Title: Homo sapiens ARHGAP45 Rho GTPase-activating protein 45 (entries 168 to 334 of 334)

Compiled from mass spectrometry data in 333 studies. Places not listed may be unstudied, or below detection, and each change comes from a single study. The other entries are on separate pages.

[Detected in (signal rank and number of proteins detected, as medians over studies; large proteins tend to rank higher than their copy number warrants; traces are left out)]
* dermal lymphatic endothelial cells  rank 2800 of 4600 (1 study)
* HEL cells  rank 3100 of 5500 (1 study)
* SK-N-BE(2) cells  rank 3600 of 7600 (1 study)
* WM239A cells  rank 3600 of 7200 (1 study)
* colorectal adenoma  rank 3400 of 6300 (2 studies, 2000 to 4700)
* carotid atherosclerotic plaque  rank 2900 of 4400 (1 study)
* MDA-MB-231 cells  rank 3600 of 6800 (10 studies, middle half 2600 to 4300)
* colon  rank 3000 of 4800 (3 studies, 1100 to 3800)
* SW480 cells  rank 4100 of 8800 (2 studies, 2500 to 5700)
* liver sinusoidal endothelial cells  rank 3700 of 6800 (1 study)
* dermal microvascular endothelial cells  rank 3600 of 6500 (1 study)
* skin  rank 3100 of 4700 (1 study)
* iPSC-derived cardiomyocytes  rank 3600 of 6000 (1 study)
* MFM223 and MDA-MB-231 cells  rank 3900 of 6900 (1 study)
* colon mucosa  rank 3300 of 4900 (1 study)
* MD55A3 cells  rank 4100 of 7700 (1 study)
* KM12C cells  rank 3800 of 6800 (1 study)
* Hs 578T cells  rank 3500 of 5500 (1 study)
* PSN1 cells  rank 4500 of 8900 (1 study)
* liver metastasis  rank 4000 of 7000 (1 study)
* K562 cells  rank 4300 of 8200 (4 studies, 2100 to 4700)
* H1299 cells  rank 4200 of 7500 (2 studies, 3600 to 4800)
* MCF10A cells  rank 4200 of 7400 (3 studies, 2700 to 5100)
* mesenchymal stem cells  rank 4300 of 7500 (1 study)
* EGI-1 cells  rank 3800 of 5800 (1 study)
* SUM159PT cells  rank 3700 of 5500 (1 study)
* MCF-7 cells  rank 3800 of 5900 (2 studies, 3600 to 4000)
* breast  rank 4000 of 6600 (2 studies, 3000 to 5100)
* Huh7 cells (Homo sapiens with MERS coronavirus)  rank 4100 of 6900 (1 study)
* ovarian tumor  rank 4500 of 8100 (2 studies, 4300 to 4800)
* PC-3 cells  rank 4600 of 8300 (2 studies, 4400 to 4700)
* SNU-C5 cells (Homo sapiens with Escherichia coli)  rank 4800 of 9100 (1 study)
* SNU-C5 cells  rank 4500 of 8000 (1 study)
* adrenal gland  rank 4100 of 6300 (1 study)
* RKO cells  rank 4400 of 7300 (3 studies, 3600 to 4400)
* Huh7 cells  rank 4700 of 8300 (2 studies, 4000 to 5400)
* exocrine pancreas parenchyma  rank 4000 of 5900 (1 study)
* HAP1 cells  rank 4700 of 7800 (2 studies, 3500 to 5900)
* HFFF-TERT fibroblasts (Homo sapiens with Human betaherpesvirus 5)  rank 4700 of 7800 (1 study)
* PANC-1 cells  rank 4800 of 7800 (1 study)
* induced pluripotent stem cells  rank 4600 of 7100 (1 study)
* Huh7 cells (Homo sapiens with SARS coronavirus)  rank 4400 of 6500 (1 study)
* HT-29 cells  rank 5300 of 9100 (3 studies, 2700 to 6000)
* SaOS-2 cells  rank 4700 of 7000 (1 study)
* HEK293 cells  rank 5700 of 9900 (2 studies, 4100 to 7300)
* NCI-H1975 cells  rank 5200 of 7900 (1 study)
* SW620 cells  rank 5200 of 7900 (1 study)
* HaCaT cells  rank 5800 of 9000 (2 studies, 5000 to 6700)
* HCT116 cells  rank 6600 of 11000 (1 study)
* DLD-1 cells  rank 6200 of 9300 (2 studies, 5900 to 6600)

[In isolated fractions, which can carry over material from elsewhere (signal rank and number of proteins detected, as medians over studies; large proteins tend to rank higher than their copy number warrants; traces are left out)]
* plasma cells, cell surface  rank 200 of 3500 (1 study)
* MOLM-13 cells, mitochondria  rank 300 of 2100 (1 study)
* MM.1S cells, cell surface  rank 500 of 2900 (1 study)
* Jurkat cells, extracellular vesicles  rank 650 of 4600 (1 study)
* platelets, secretome  rank 440 of 1900 (1 study)
* MOLM-14 cells, extracellular vesicles  rank 550 of 2800 (1 study)
* KE-37 cells, centrosomes  rank 700 of 3000 (1 study)
* BEL-1 cells, cell surface  rank 620 of 2300 (1 study)
* AMO-1 cells, cell surface  rank 820 of 3300 (2 studies, 720 to 910)
* RPMI 8226 cells, cell surface  rank 1000 of 3400 (1 study)

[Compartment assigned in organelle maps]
* cytosol  NCI-H1568 cells, NCI-H2009 cells

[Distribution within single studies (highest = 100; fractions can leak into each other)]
* haematopoietic and lymphoid cancer cell lines 100, pleura cancer cell lines 18, pancreas cancer cell lines 17, lung cancer cell lines 16, down to bone cancer cell lines 5
* HCC1569 cells 100, BT-549 cells 56, HCC70 cells 46, LCC2 cells 40, down to MCF7 cells 22
* CAL-51 cells 100, T47D cells 60, HCC1143 cells 46, HCC38 cells 44, down to MCF7 cells 25
* MDA-MB-231 cells 100, HCC2157 cells 42, HCC1937 cells 37, BT-549 cells 35, down to MDA-MB-453 cells 30
* HT-29 cells 100, RKO cells 64, induced pluripotent stem cells 36
* BEL-1 cells cell surface 100, KOPN-8 cells cell surface 75, SEM cells cell surface 66, EBV B lymphoblastoid cells cell surface 48, down to RS4;11 cells cell surface 22
* MOLM-13 cells 100, OCI-AML3 cells 97, EOL-1 cells 94, OCI-AML5 cells 88, down to UT-7 cells 1
* SK-MEL-3 cells 100, G-361 cells 87, RPMI-7951 cells 42, SK-MEL-1 cells 42, down to SH-4 cells 25
* TALL-104 cells 100, KOPN-8 cells 71, Kasumi-10 cells 71, CCRF-HSB-2 cells 70, down to HPB-ALL cells 26
* Jurkat cells 100, SK-N-AS cells 8, CAL-33 cells 6, HEK293T cells 4
* adipocytes 100, white adipose tissue 30, stromal vascular fraction 12
* Jurkat cells 100, NCI-H1975 cells 19, K562 cells 10, LPS141 cells 9, down to BLM cells 2
* AsPC-1 cells 100, SW1990 cells 49, HPAC cells 17, PANC-1 cells 9
* NOMO-1 cells 100, MOLM-16 cells 18, K562 cells 7

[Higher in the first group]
* 24 h after induction vs uninduced, both DMSO vehicle, in chromatin fraction of human BLaER1 cells: 2-fold (n=3)
* BRG1 knockout after 8 months vs early time point, in human HCT116 colorectal cancer cells: 1.3-fold (n=2)
* sodium butyrate (0.5 mM, 5 days) vs undifferentiated, in human HL-60 clone 15 cells: 1.5-fold (n=4)
* lymphocyte-rich hepatocellular carcinoma vs adjacent normal tissue, in formalin-fixed paraffin-embedded liver tissue from patients with hepatocellular carcinoma: 2.5-fold (n=13)
* 100 nM crenolanib vs DMSO control, in extracellular vesicles secreted by human MOLM-14 acute myeloid leukemia cells: 1.5-fold (n=3)
* 10 nM crenolanib plus 50 nM HPI-1 vs DMSO control, in extracellular vesicles secreted by human MOLM-14 acute myeloid leukemia cells: 1.4-fold (n=3)
* PC3 prostate cancer cells vs benign RWPE-1 cells, both in MEM, in human PC3 prostate cancer cells vs human RWPE-1 benign prostate epithelial cells: quantified only in PC3 (n=3)
* periprosthetic joint infection vs non-infectious arthroplasty failure, in sonicate fluid from arthroplasty components removed at revision surgery from people: 4.2-fold (n=24)
* TNF plus cycloheximide (4 h) vs before treatment, in culture supernatant of human THP-1 cells: 2.4-fold (n=4)
* TNF plus cycloheximide (24 h) vs before treatment, in culture supernatant of human THP-1 cells: 1.5-fold (n=4)
* type B3 thymoma vs type A thymoma, in human thymus tissue: 6.6-fold (n=5)
* U266 EVs vs MM.1s EVs, in extracellular vesicles from human U266 multiple myeloma cells vs extracellular vesicles from human MM.1s multiple myeloma cells: 7-fold (n=3)

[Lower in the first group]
* adrenocortical tumour vs normal adrenal tissue, in adrenal gland tissue from children: 1.7-fold (n=32)
* EBV infection (2 days) vs uninfected, in primary B cells isolated from human peripheral blood and cultured: 1.7-fold (n=3)
* EBV infection (4 days) vs uninfected, in primary B cells isolated from human peripheral blood and cultured: 2.5-fold (n=3)
* EBV infection (7 days) vs uninfected, in primary B cells isolated from human peripheral blood and cultured: 2.7-fold (n=3)
* EBV infection (14 days) vs uninfected, in primary B cells isolated from human peripheral blood and cultured: 2.8-fold (n=3)
* EBV infection (28 days) vs uninfected, in primary B cells isolated from human peripheral blood and cultured: 2.9-fold (n=3)
* ARDS vs healthy control, in sorted CD14++CD16- classical blood monocytes of adults: 1.6-fold (n=4)
* 96 h after BCR stimulation vs before stimulation, in primary chronic lymphocytic leukemia B cells from peripheral blood of patients, cultured ex vivo: 1.7-fold (n=6)
* covalent PIN1 inhibitor CL41 vs DMSO, in cultured human cells: 1.4-fold (n=2)
* gefitinib-resistant HCC827/GR vs parental HCC827, in human HCC827 lung adenocarcinoma cells: 1.7-fold (n=3)
* CTL019 CAR-T cells (3 days) vs no CAR-T cells, non-targeting control, in human JeKo-1 mantle cell lymphoma cells with CRISPR activation: 1.6-fold (n=3)
* M1 macrophages vs monocytes, in monocyte-derived myeloid cells from healthy human blood donors vs monocytes from healthy human blood donors: 4.1-fold (n=3)
* M2 macrophages vs monocytes, in monocyte-derived myeloid cells from healthy human blood donors vs monocytes from healthy human blood donors: 4.8-fold (n=3)
* long-term estrogen-deprived (LTED) vs parental, both serum-starved and unstimulated, in human MCF7 breast cancer cells: quantified only in parental 0 min (n=3)
* CAF-induced MDSC vs immature dendritic cells, in monocyte-derived myeloid cells from healthy human blood donors: 1.8-fold (n=3)
* DOT1L inhibitor plus EZH2 inhibitor vs DMSO, in human OCI-Ly18 diffuse large B cell lymphoma cells: 1.6-fold (n=4)
* 500 nM brequinar (7 days) vs DMSO, in human PaTu-8902 pancreatic cancer cells: 1.4-fold (n=3)
* 5 uM brequinar (7 days) vs DMSO, in human PaTu-8902 pancreatic cancer cells: 2.1-fold (n=3)
* CDS2 knockout vs control sgRNA, in human SK-MEL-2 melanoma cells: 2-fold (n=4)
* ELX/TEZ/IVA treatment vs baseline before treatment, in sputum of people with cystic fibrosis: 1.9-fold (n=23)
* chronic vs acute stimulation at day 6, in in vitro stimulated primary human T cells: 5.7-fold (n=3)
* chronic vs acute stimulation at day 8, in in vitro stimulated primary human T cells: 8.7-fold (n=3)
* PMA-differentiated M0 macrophages vs undifferentiated THP-1 monocytes, in PMA-differentiated human THP-1 macrophages vs human THP-1 cells: 1.9-fold (n=3)

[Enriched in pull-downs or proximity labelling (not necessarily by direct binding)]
* FLAG-MAPK1 pull-down vs empty vector pull-down, in anti-FLAG pull-downs from human HCT116 colon cancer cells: 3.1-fold (n=6)
* ARHGAP45-OST pull-down vs untagged control pull-down, 2 min anti-CD3, in Strep-Tactin pull-downs from human Jurkat T cells: 26000-fold (n=3)
* ARHGAP45-OST pull-down vs untagged control pull-down, 5 min anti-CD3, in Strep-Tactin pull-downs from human Jurkat T cells: 23000-fold (n=2)
* Kv1.3-TurboID fusion pull-down vs non-TurboID control pull-down, in streptavidin pull-downs of biotinylated proteins from human Jurkat T cells: quantified only in Kv1.3-TurboID (n=3)
* HA-AURORA A pull-down vs empty vector control, both with RNase treatment, in anti-HA immunoprecipitates from thymidine-synchronized S-phase human MV4-11 cells: quantified only in AURKA bait +RNase (n=2)
* anti-phospho-STAT3 (Y705) pull-down vs IgG control pull-down, scrambled siRNA, in pull-downs from human primary CD4+ T cells differentiated in culture into Th17 cells: quantified only in Scrambled pSTAT3 (n=4)
* G3BP1-APEX vs NES-APEX pull-down, both with DMSO and arsenate stress, in streptavidin pull-downs of APEX-biotinylated proteins from tetracycline-induced human U2OS cells under sodium arsenate stress: quantified only in G3BP1-APEX DMSO (n=3)

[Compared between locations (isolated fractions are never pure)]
* primary adipocytes vs stromal vascular fraction, in Homo sapiens: 7.6-fold higher (n=7)
* nucleus vs cytosol, resting cells, in Homo sapiens CD4+ T cells: 3.4-fold lower (n=3)
* membrane/organelle fraction vs cytosol, resting cells, in Homo sapiens CD4+ T cells: 2.7-fold lower (n=3)
* CD8+ T cells vs B cells, in Homo sapiens: 1.6-fold higher (n=4)
* hepatic stellate cells vs hepatocytes, in Homo sapiens: quantified only in Stellate cells (n=3)
* HT-29 cells vs iPSCs, in Homo sapiens: 2.6-fold higher (n=3)
* RKO cells vs iPSCs, in Homo sapiens: 1.6-fold higher (n=3)

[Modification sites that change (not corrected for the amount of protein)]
* S23 phosphorylation (Q92619): CRP-XL (10 µg/ml, 5 min) vs resting, in washed blood platelets from healthy adult volunteers: 1.5-fold lower (n=5)
* S23 phosphorylation (Q92619): 10% serum (10 min) vs untreated, in human cardiac myocytes (HCM) in culture: 3.7-fold lower (n=4)
* S23 phosphorylation (Q92619): 10% serum (10 min) vs untreated, in human DLD-1 cells: 1.5-fold lower (n=4)
* S23 phosphorylation (Q92619): 10% serum (10 min) vs untreated, in human HaCaT cells: 1.8-fold lower (n=4)
* S23 phosphorylation (Q92619): activation for 15 min vs unstimulated, in human Jurkat T cells: 1.7-fold lower (n=3)
* S23 phosphorylation (Q92619): SCF (8 min) vs untreated, in human skin-derived mast cells cultured from skin: 2.8-fold lower (n=3)
* S23 phosphorylation (Q92619): SCF (30 min) vs untreated, in human skin-derived mast cells cultured from skin: 2.7-fold lower (n=3)
* S23 phosphorylation (Q92619): SCF (8 min) vs untreated, in human skin-derived mast cells cultured from foreskin tissue: 2.8-fold lower (n=3)
* S23 phosphorylation (Q92619): SCF (30 min) vs untreated, in human skin-derived mast cells cultured from foreskin tissue: 2.7-fold lower (n=3)
* S23 and/or S25 phosphorylation (Q92619): ETC-159 (56 h) vs vehicle, in orthotopic xenograft tumours of human HPAF-II pancreatic cancer cells in NSG mice: 2-fold higher (n=5)
* S25 phosphorylation (Q92619): 10% serum (10 min) vs untreated, in human HaCaT cells: 24-fold lower (n=4)
* S25 phosphorylation (Q92619): cisplatin for 24 h vs untreated, V5 control cells, in human OVCAR5 ovarian cancer cells: 2.2-fold higher (n=4)
* S25 phosphorylation (Q92619): cisplatin for 24 h vs untreated, V5-CT45 cells, in human OVCAR5 ovarian cancer cells: 3.3-fold higher (n=4)
* S25 phosphorylation (Q92619): SCF (8 min) vs untreated, in human skin-derived mast cells cultured from skin: 4.4-fold lower (n=3)
* S25 phosphorylation (Q92619): SCF (30 min) vs untreated, in human skin-derived mast cells cultured from skin: 4.2-fold lower (n=3)
* S25 phosphorylation (Q92619): SCF (8 min) vs untreated, in human skin-derived mast cells cultured from foreskin tissue: 4.4-fold lower (n=3)
* S25 phosphorylation (Q92619): SCF (30 min) vs untreated, in human skin-derived mast cells cultured from foreskin tissue: 4.2-fold lower (n=3)
* S564 phosphorylation (Q92619): CRP-XL (10 µg/ml, 5 min) vs resting, in washed blood platelets from healthy adult volunteers: 5.8-fold higher (n=5)
* S569 phosphorylation (Q92619): prostaglandin E2 vs untreated, in human primary CD8+ T cells: 2-fold lower (n=5)
* S569 phosphorylation (Q92619): overnight delay vs direct processing, both snap-frozen, in mononuclear cells from acute myeloid leukemia patient blood, snap-frozen: 6-fold lower (n=2)
* S569 phosphorylation (Q92619): LB-100 (4 µM, 12 h) vs untreated, in human SW-480 colorectal adenocarcinoma cells: 1.7-fold lower (n=4)
* S578 phosphorylation (Q92619): 10% serum (10 min) vs untreated, in human HaCaT cells: 1.8-fold higher (n=4)
* S578 phosphorylation (Q92619): 10% serum (10 min) vs untreated, in human HepG2 cells: 1.7-fold higher (n=4)
* S578 phosphorylation (Q92619): activation for 6 h vs unstimulated, in human Jurkat T cells: 1.6-fold lower (n=3)
* S578 phosphorylation (Q92619): SCF (8 min) vs untreated, in human skin-derived mast cells cultured from skin: 1.6-fold higher (n=3)
* S578 phosphorylation (Q92619): SCF (8 min) vs untreated, in human skin-derived mast cells cultured from foreskin tissue: 1.6-fold higher (n=3)
* S592 phosphorylation (Q92619): 10% serum (10 min) vs untreated, in human DLD-1 cells: 6.2-fold lower (n=4)
* S592 phosphorylation (Q92619): 10% serum (10 min) vs untreated, in human HaCaT cells: 4.9-fold lower (n=4)
* S592 phosphorylation (Q92619): z-VAD-FMK added to carfilzomib vs carfilzomib alone, in human MM.1S multiple myeloma cells: 2.9-fold higher (n=3)
* S619 phosphorylation (Q92619): MRTX1257 (72 h) vs DMSO, in human NCI-H358 lung cancer cells: 1.4-fold lower (n=4)
* S619 phosphorylation (Q92619): vvDD-IL2 vaccinia virus infection vs mock, in human PANC-1 pancreatic carcinoma cells: 1.4-fold higher (n=4)
* S69 phosphorylation (Q92619): 30 min anti-IgM stimulation vs unstimulated, both with DMSO solvent, in human BL-2 Burkitt lymphoma cells: 2.1-fold lower (n=2)
* S73 phosphorylation (Q92619): 30 min anti-IgM stimulation vs unstimulated, both with DMSO solvent, in human BL-2 Burkitt lymphoma cells: 1.5-fold lower (n=2)
* S93 phosphorylation (Q92619): CRP-XL (10 µg/ml, 5 min) vs resting, in washed blood platelets from healthy adult volunteers: 1.7-fold lower (n=5)
* S93 phosphorylation (Q92619): cisplatin for 24 h vs untreated, V5-CT45 cells, in human OVCAR5 ovarian cancer cells: 2.5-fold higher (n=4)
* S951 phosphorylation (Q92619): 10% serum (10 min) vs untreated, in human HaCaT cells: 110-fold higher (n=4)
* S951 phosphorylation (Q92619): cisplatin for 24 h vs untreated, V5-CT45 cells, in human OVCAR5 ovarian cancer cells: 2.7-fold lower (n=4)
* S99 phosphorylation (Q92619): overnight delay vs direct processing, both snap-frozen, in mononuclear cells from acute myeloid leukemia patient blood, snap-frozen: quantified only in overnight, snap-frozen (n=2)
* S99 phosphorylation (Q92619): z-VAD-FMK added to carfilzomib vs carfilzomib alone, in human MM.1S multiple myeloma cells: 1.6-fold higher (n=3)
* T12 phosphorylation (Q92619): lipid-tethered Siglec-9 glycopolypeptide vs vehicle, both with LPS for 5 min, in CMAS knockout THP-1 macrophages stimulated with LPS: 1.4-fold lower (n=3)
* T603 phosphorylation (Q92619): 30 min anti-IgM stimulation vs unstimulated, both with DMSO solvent, in human BL-2 Burkitt lymphoma cells: 2.3-fold lower (n=2)
* T61 phosphorylation (Q92619): overnight delay vs direct processing, both snap-frozen, in mononuclear cells from acute myeloid leukemia patient blood, snap-frozen: 4.4-fold higher (n=2)
* T944 phosphorylation (Q92619): 10% serum (10 min) vs untreated, in human HaCaT cells: 4.6-fold lower (n=4)